== cct-3 (T-complex protein 1 subunit gamma) in Caenorhabditis elegans [Q9N4J8] ==

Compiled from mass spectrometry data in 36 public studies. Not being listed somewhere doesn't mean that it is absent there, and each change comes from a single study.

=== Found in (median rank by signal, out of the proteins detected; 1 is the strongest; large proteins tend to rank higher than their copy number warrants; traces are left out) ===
- whole animal	#150 of 4300 (5 studies, 100 to 360)
- embryo	#100 of 1900 (1 study)
- gonad	#190 of 2500 (1 study)
- larva	#240 of 3300 (1 study)
- young adult	#240 of 3000 (4 studies, 140 to 260)
- whole worm	#170 of 1400 (1 study)
- L4 larva	#280 of 3800 (2 studies, 220 to 350)
- dauer larva	#290 of 3100 (1 study)
- whole body	#370 of 4700 (11 studies, middle half 220 to 430)
- whole organism	#370 of 4100 (6 studies, 180 to 700)
- germline	#170 of 720 (1 study)
- adult worm	#360 of 2100 (1 study)
- gravid adult	#480 of 3400 (1 study)
- whole body (Caenorhabditis elegans with Salmonella enterica)	#180 of 320 (1 study)
- intestine	#540 of 2100 (1 study)

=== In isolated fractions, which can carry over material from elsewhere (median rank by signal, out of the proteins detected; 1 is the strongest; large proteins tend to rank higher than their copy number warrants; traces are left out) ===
- whole animal, insoluble fraction	#140 of 3900 (1 study)
- whole-animal lysate, insoluble fraction	#160 of 2700 (1 study)
- L4 larva, mitochondria	#400 of 5900 (1 study)
- whole animal, polysomes	#320 of 2900 (1 study)
- whole-animal lysate, soluble fraction	#410 of 4000 (1 study)

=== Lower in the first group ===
- single whole adult Caenorhabditis elegans worms; adult day 10 vs adult day 1: 1.7x (n=10)
- single whole adult Caenorhabditis elegans worms; adult day 5 vs adult day 1: 2.1x (n=11)
- insoluble protein aggregates from Caenorhabditis elegans; day 6 vs day 0, wild type: 1.6x (n=3)
- whole adult C. elegans worms; daf-2(e1370) vs wild type, both at day 15 of adulthood: 2.1x (n=4)

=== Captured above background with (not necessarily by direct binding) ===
- immunoprecipitates from wild-type Caenorhabditis elegans at day 5 of adulthood; anti-Lys48-linked polyubiquitin IP vs anti-FLAG control IP: 3.6x (n=3)

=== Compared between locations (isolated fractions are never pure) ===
- Caenorhabditis elegans; gonad vs intestine, single-worm tissue: 3.2x higher (n=6)
- Caenorhabditis elegans; gonad vs intestine, tissue pooled from five worms: 2.8x higher (n=4)
- Caenorhabditis elegans; gonad vs intestine: 3.5x higher (n=3)